Mus musculus Factor associated with metabolism and energy (Ccdc198)

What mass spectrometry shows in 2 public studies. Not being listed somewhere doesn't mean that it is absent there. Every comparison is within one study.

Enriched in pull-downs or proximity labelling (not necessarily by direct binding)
  cilia-targeted BioID2 vs BioID2 alone, in Dlg1 knockout cells [streptavidin pull-downs from mouse IMCD3 cells expressing BioID2 fusion constructs]: 35× (n=6, technical repeats)

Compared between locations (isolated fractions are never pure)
  kidney vs liver, ZT4 [Mus musculus nuclear extract]: quantified only in Kidney ZT4 (n=3)
  kidney vs liver, ZT7 [Mus musculus nuclear extract]: quantified only in Kidney ZT7 (n=3)